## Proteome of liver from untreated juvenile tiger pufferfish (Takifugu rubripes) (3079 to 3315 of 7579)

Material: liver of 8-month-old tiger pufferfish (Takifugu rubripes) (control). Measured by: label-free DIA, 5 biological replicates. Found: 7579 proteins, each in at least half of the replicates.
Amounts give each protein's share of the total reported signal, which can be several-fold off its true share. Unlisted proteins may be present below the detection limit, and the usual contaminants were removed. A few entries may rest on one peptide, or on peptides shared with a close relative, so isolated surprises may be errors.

LOC101062700 Protein tyrosine phosphatase 4A2  22 ppm
iah1 Isoamyl acetate-hydrolyzing esterase 1 homolog  22 ppm
pfdn1 Prefoldin subunit 1  22 ppm
LOC101065551 Cytochrome P450, family 7, subfamily B, polypeptide 1  22 ppm
A0A674MCE7 Pyridoxal-dependent decarboxylase domain-containing protein 1  22 ppm
Gna11 Guanine nucleotide-binding protein subunit alpha  22 ppm
LOC101074386 Sequestosome-1  22 ppm
LOC101071264 V-type proton ATPase subunit S1-like  22 ppm
tmem167a Protein kish  22 ppm
LOC446067 Pyruvate kinase  22 ppm
SYAP1 Synapse-associated protein 1-like  22 ppm
SYMPK Symplekin  22 ppm
cul3 Cullin 3  22 ppm
PLEKHA5 Pleckstrin homology domain containing A5  22 ppm
scfd2 Sec1 family domain containing 2  22 ppm
lonp2 Lon peptidase 2, peroxisomal  22 ppm
LOC101074158 Essential for reactive oxygen species protein  22 ppm
LOC101065232 Thioredoxin-related transmembrane protein 2-B  22 ppm
lsm12 LSM12 homolog  22 ppm
LOC101070821 Ribosomal protein S6 kinase  22 ppm
A0A674N7C2 Spliceosome-associated protein CWC27 homolog  22 ppm
GBA1 Glucosylceramidase  22 ppm
YME1L1 YME1 like 1 ATPase  22 ppm
kras small monomeric GTPase  22 ppm
LOC101077421 Carboxypeptidase  22 ppm
A0A3B5KPU1 non-specific serine/threonine protein kinase  22 ppm
actr10 Actin related protein 10  22 ppm
opa3 Outer mitochondrial membrane lipid metabolism regulator OPA3  22 ppm
TEX2 Testis expressed 2  22 ppm
LOC101062508 methylcrotonoyl-CoA carboxylase  22 ppm
hectd3 HECT domain E3 ubiquitin protein ligase 3  22 ppm
A0A3B5KCB6 Uncharacterized protein  22 ppm
tbc1d15 TBC1 domain family, member 15  22 ppm
A0A674PJA0 UDP-N-acetylglucosamine--peptide N-acetylglucosaminyltransferase 110 kDa subunit  22 ppm
LOC101064492 Pleckstrin homology domain-containing family A member 5-like  22 ppm
LOC101065271 Supervillin-like  22 ppm
chmp7 Charged multivesicular body protein 7  22 ppm
LOC101063498 Eukaryotic translation initiation factor 4E type 3-like  22 ppm
nup107 Nuclear pore complex protein  22 ppm
A0A674M9V7 NACHT domain-containing protein  22 ppm
LOC101077504 Hippocalcin-like protein 1  22 ppm
psmb9 Proteasome subunit beta  22 ppm
A0A674MYS4 NACHT domain-containing protein  22 ppm
LOC101073797 Lysosome-associated membrane glycoprotein 1-like  22 ppm
vwa8 von Willebrand factor A domain containing 8  22 ppm
patl1 Protein PAT1 homolog 1  22 ppm
LOC101072573 Septin-9-like  22 ppm
A0A674MZQ9 Phosphatidylinositol 5-phosphate 4-kinase type-2 gamma  22 ppm
CSNK1G2 non-specific serine/threonine protein kinase  22 ppm
txnl4a Thioredoxin-like protein  22 ppm
sft2d3 Vesicle transport protein  22 ppm
HDAC3 Histone deacetylase 3  22 ppm
tmem256 Transmembrane protein 256  22 ppm, seen in 3 of 5
ppp6r3 Protein phosphatase 6 regulatory subunit 3  22 ppm
PSIP1 PC4 and SFRS1 interacting protein 1  22 ppm
HERC4 HECT and RLD domain containing E3 ubiquitin protein ligase 4  22 ppm
vps51 Vacuolar protein sorting-associated protein 51 homolog  22 ppm
LOC101079283 1-acyl-sn-glycerol-3-phosphate acyltransferase  22 ppm
EIF4E Eukaryotic translation initiation factor 4ea  22 ppm
commd2 COMM domain containing 2  22 ppm
H2TAD9 Apoptotic chromatin condensation inducer 1b  22 ppm
mrps30 Mitochondrial ribosomal protein S30  22 ppm
A0A674NB18 COP9 signalosome subunit 5  22 ppm
washc3 WASH complex subunit 3  22 ppm
LOC101063869 Pentraxin family member  22 ppm
idnk Gluconokinase  22 ppm
POLDIP3 Polymerase (DNA-directed), delta interacting protein 3  22 ppm
snapin Biogenesis of lysosome-related organelles complex 1 subunit 7  22 ppm
GPAA1 Glycosylphosphatidylinositol anchor attachment 1  22 ppm
pfdn4 Prefoldin subunit 4  22 ppm
RAB31 RAB31, member RAS oncogene family  22 ppm
SRCIN1 SRC kinase signaling inhibitor 1  22 ppm
LOC101063812 Vitronectin-like  22 ppm
LOC101067607 Cytochrome c oxidase subunit 5B, mitochondrial-like  22 ppm
ABHD5 1-acylglycerol-3-phosphate O-acyltransferase ABHD5  22 ppm
LOC105419235 Uncharacterized protein  22 ppm
arl2 ADP-ribosylation factor-like protein 2  22 ppm
A0A674NQ05 ADP-ribosylation factor-like 14  22 ppm
rock1 Rho-associated protein kinase  22 ppm
LOC446072 Coagulation factor VII  22 ppm
LOC101069828 non-specific serine/threonine protein kinase  22 ppm
parp2 Poly [ADP-ribose] polymerase  22 ppm
A0A674MDS4 NACHT domain-containing protein  21 ppm
LOC101075888 Sidoreflexin  21 ppm
sntb1 Syntrophin beta 1  21 ppm
LOC101074373 Ras-related protein Rab-11B  21 ppm
ptpn23 Protein tyrosine phosphatase non-receptor type 23  21 ppm
sars2 serine--tRNA ligase  21 ppm
LOC101075896 Periodic tryptophan protein 2 homolog  21 ppm
A0A674MV79 Kinesin family member 5C  21 ppm
A0A674MX14 Dehydrogenase/reductase (SDR family) member 12  21 ppm
A0A3B5KM39 N-acetylglucosamine-6-sulfatase  21 ppm
LOC101068021 Calpain small subunit 1-like  21 ppm
lzic Protein LZIC  21 ppm
vps11 Vacuolar protein sorting-associated protein 11 homolog  21 ppm
tbl3 Transducin beta like 3  21 ppm
LOC101073584 Dystroglycan 1  21 ppm
tvp23b Golgi apparatus membrane protein TVP23 homolog  21 ppm
smpdl3a Acid sphingomyelinase-like phosphodiesterase  21 ppm
LOC101077303 Presenilin  21 ppm, seen in 4 of 5
WDR70 WD repeat-containing protein 70  21 ppm
stxbp2 Syntaxin-binding protein 2  21 ppm
PANK4 4'-phosphopantetheine phosphatase  21 ppm
MED18 Mediator of RNA polymerase II transcription subunit 18  21 ppm
PHKB Phosphorylase b kinase regulatory subunit  21 ppm
fkbp8 peptidylprolyl isomerase  21 ppm
LOC101072330 Plexin-B2  21 ppm
LOC105416930 Cytosolic 5'-nucleotidase 1A-like  21 ppm
IWS1 Interacts with SUPT6H, CTD assembly factor 1  21 ppm
syf2 Pre-mRNA-splicing factor SYF2  21 ppm
dolpp1 Dolichyldiphosphatase  21 ppm
A0A674PJI8 WD repeat-containing protein 18  21 ppm
LOC101071611 Liprin-beta-1-like  21 ppm
exosc9 Exosome complex component RRP45  21 ppm
LOC101064301 Rho guanine nucleotide exchange factor 7-like  21 ppm
htatsf1 HIV-1 Tat specific factor 1  21 ppm
H2SCT4 FAM21/CAPZIP domain-containing protein  21 ppm
pus1 Pseudouridine synthase 1  21 ppm
DDX24 ATP-dependent RNA helicase  21 ppm
A0A3B5KJX6 Gamma-glutamylcyclotransferase a  21 ppm
SGPP1 Sphingosine-1-phosphate phosphatase 1-like  21 ppm
CDKAL1 tRNA-t(6)A37 methylthiotransferase  21 ppm
LOC101067377 mitogen-activated protein kinase  21 ppm
cpsf1 Cleavage and polyadenylation specific factor 1  21 ppm
LOC101062941 Nucleolar transcription factor 1-A-like  21 ppm
STRN Striatin  21 ppm
ppp1r12a Protein phosphatase 1 regulatory subunit  21 ppm
LOC101079160 Galectin  21 ppm
vamp7 Vesicle-associated membrane protein 7  21 ppm
LOC101064312 Extracellular matrix protein 1-like  21 ppm
mrps25 Small ribosomal subunit protein mS25  21 ppm
UBR1 E3 ubiquitin-protein ligase  21 ppm
clic4 Chloride intracellular channel protein  21 ppm
A0A674MHQ1 Poly(A)-specific ribonuclease (deadenylation nuclease)  21 ppm
PPP6R2 Serine/threonine-protein phosphatase 6 regulatory subunit 2  21 ppm
gcc1 GRIP and coiled-coil domain containing 1  21 ppm
TESS-2 Testin  21 ppm
H2T8N2 CDKN2A interacting protein N-terminal like  21 ppm
gtpbp4 Nucleolar GTP-binding protein 1  21 ppm
FYN Tyrosine-protein kinase  21 ppm, seen in 3 of 5
rcn2 Reticulocalbin 2  21 ppm
A0A674NBZ6 SWI/SNF-related matrix-associated actin-dependent regulator of chromatin subfamily B member 1  21 ppm
LOC101067951 Cytochrome P450 3A30-like  21 ppm
cog7 Conserved oligomeric Golgi complex subunit 7  21 ppm
LOC101063406 Chloride intracellular channel protein  21 ppm
abcb8 ATP binding cassette subfamily B member 8  21 ppm
TRMT1 tRNA (guanine(26)-N(2))-dimethyltransferase  21 ppm
mpi Mannose-6-phosphate isomerase  21 ppm
LOC101072756 Glucose-6-phosphatase  21 ppm
A0A674PM21 tRNA-dihydrouridine(47) synthase  21 ppm
adar Adenosine deaminase RNA specific  21 ppm
c17h4orf33 Chromosome 17 C4orf33 homolog  21 ppm
pus3 Pseudouridine synthase 3  21 ppm
LOC101064916 Integrin-linked protein kinase  21 ppm
LOC105419262 Olfactomedin-4-like  21 ppm
HK1 Hexokinase-1  21 ppm
c8h7orf57 Chromosome 8 C7orf57 homolog  21 ppm
A0A674MG02 Major histocompatibility complex class I protein  21 ppm
A0A674N930 Ig-like domain-containing protein  21 ppm
ndufa1 NADH dehydrogenase [ubiquinone] 1 alpha subcomplex subunit 1  21 ppm
LOC101068670 Elongin-B-like  21 ppm
SORBS2 Sorbin and SH3 domain containing 2a  21 ppm
Q4VV69 Rh30-like protein  21 ppm
UBXN4 UBX domain-containing protein 4  21 ppm
selenoo1 Selenoprotein O  21 ppm
LOC101064338 Putative monooxygenase p33MONOX  21 ppm
LOC101067589 protein-histidine N-methyltransferase  21 ppm
brix1 Ribosome biogenesis protein BRX1 homolog  21 ppm
A0A674NYB6 RAB41, member RAS oncogene family  21 ppm
A0A674NSJ3 Si:dkey-51e6.1  21 ppm
GPR89B Golgi pH regulator  21 ppm
sdad1 Protein SDA1  20 ppm
rprd1b Regulation of nuclear pre-mRNA domain containing 1B  20 ppm
A0A3B5K269 NACHT domain-containing protein  20 ppm
vipas39 Spermatogenesis-defective protein 39 homolog  20 ppm
A0A3B5K2J2 Histone-arginine methyltransferase CARM1  20 ppm
AADAT Aminoadipate aminotransferase  20 ppm
H2SWP6 FAD synthase  20 ppm
ndufb4 NADH dehydrogenase [ubiquinone] 1 beta subcomplex subunit 4  20 ppm
txndc9 Thioredoxin domain-containing protein 9  20 ppm
rabep1 Rabaptin, RAB GTPase binding effector protein 1  20 ppm
alg6 Alpha-1,3-glucosyltransferase  20 ppm
fgf3 Fibroblast growth factor  20 ppm
optn Optineurin  20 ppm
CTCF CCCTC-binding factor (zinc finger protein)  20 ppm
SNTA1 Syntrophin alpha 1  20 ppm
mroh1 Maestro heat like repeat family member 1  20 ppm
LOC101074760 Indoleamine 2,3-dioxygenase 2-like  20 ppm
LOC101076730 Peroxisomal membrane protein 11A  20 ppm
glmn Glomulin, FKBP associated protein  20 ppm
TNS1 Tensin 1  20 ppm
rrp12 Ribosomal RNA processing 12 homolog  20 ppm
DCTN1 Dynactin subunit 1  20 ppm
PLD4 Phospholipase D family member 4  20 ppm
A0A674NKC9 complement subcomponent C1r  20 ppm
cd302 CD302 molecule  20 ppm
A0A674MBN0 Ribosome production factor 2 homolog  20 ppm
SLC2A1 Solute carrier family 2, facilitated glucose transporter member 1-like  20 ppm
golim4a Golgi integral membrane protein 4a  20 ppm
DCAF8 DDB1 and CUL4 associated factor 8  20 ppm
EMILIN2 Elastin microfibril interfacer 2b  20 ppm
UBA6 Ubiquitin like modifier activating enzyme 6  20 ppm
A0A674NG27 Missing oocyte, meiosis regulator, homolog (Drosophila)  20 ppm
LOC101070062 Phosphatidylinositol binding clathrin assembly protein a  20 ppm
vps35l VPS35 endosomal protein-sorting factor-like  20 ppm
LOC101079140 Beta-2-glycoprotein 1  20 ppm, seen in 4 of 5
fermt3 Fermitin family member 3  20 ppm
LOC101075235 E3 ubiquitin/ISG15 ligase TRIM25-like  20 ppm
exoc1 Exocyst complex component 1  20 ppm
poglut1 Protein O-glucosyltransferase 1  20 ppm
RBKS Ribokinase  20 ppm
LOC101061415 Arylsulfatase A  20 ppm
A0A674MQ34 Influenza virus NS1A binding protein a  20 ppm
ttc9c Tetratricopeptide repeat domain 9C  20 ppm
A0A674N845 Aldo-keto reductase family 1 member B1  20 ppm
KIF26B Kinesin family member 26B  20 ppm
PIGG GPI ethanolamine phosphate transferase 2  20 ppm
CUL2 Cullin 2  20 ppm
DSC1 Desmocollin-2-like  20 ppm
LOC101069559 Abl interactor 1  20 ppm
hcfc2 Host cell factor C2  20 ppm
NLRX1 NLR family member X1  20 ppm
mtif2 Translation initiation factor IF-2, mitochondrial  20 ppm
A0A3B5K8T7 Membrane palmitoylated protein 2  20 ppm
cnot11 CCR4-NOT transcription complex subunit 11  20 ppm
rsl24d1 Probable ribosome biogenesis protein RLP24  20 ppm
bckdhb 3-methyl-2-oxobutanoate dehydrogenase (2-methylpropanoyl-transferring)  20 ppm
LOC101063178 DENN domain-containing protein 1B-like  20 ppm
DYNLL2 Dynein light chain  20 ppm
vps28 Vacuolar protein sorting-associated protein 28 homolog  20 ppm
thoc3 THO complex 3  20 ppm
HDAC6 Histone deacetylase 6  20 ppm
LOC101063088 Dynein light chain  20 ppm
jmjd6 Jumonji domain containing 6, arginine demethylase and lysine hydroxylase  20 ppm
olah oleoyl-[acyl-carrier-protein] hydrolase  20 ppm
naa20 N-alpha-acetyltransferase 20  20 ppm
thoc5 THO complex 5  20 ppm